## Arachis hypogaea Ahy_A03g012679 (HATPase_c domain-containing protein)

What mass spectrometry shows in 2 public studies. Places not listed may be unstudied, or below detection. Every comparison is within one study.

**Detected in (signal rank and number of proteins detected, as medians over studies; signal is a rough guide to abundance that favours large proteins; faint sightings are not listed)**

• seed	#1700 of 3100 (1 study)
• gynophore	#3600 of 5700 (1 study)

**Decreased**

• underground pegs (5 days in soil) vs aerial pegs [gynophores (pegs) of field-grown peanut cultivar Huayu 25]: 1.7x (n=3)